== PF3D7_1132900 – Glycine cleavage system H protein in Plasmodium falciparum [Q8II35] ==

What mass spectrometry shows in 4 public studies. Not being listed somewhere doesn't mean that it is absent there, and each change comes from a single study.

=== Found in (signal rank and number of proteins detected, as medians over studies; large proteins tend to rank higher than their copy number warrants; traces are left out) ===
- asexual blood stage (Plasmodium falciparum with Homo sapiens); no. 1600 of 5900 (1 study)
- cultured cells (Plasmodium falciparum with Homo sapiens); no. 1500 of 2500 (1 study)
- cultured cells; no. 2200 of 3800 (2 studies, 1700 to 2800)
- gametocytes; no. 2900 of 4700 (1 study)

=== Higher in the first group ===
- GD1 knockout vs wild type, day 3, in Plasmodium falciparum gametocytes in cultured human red blood cells: 1.5× (n=5)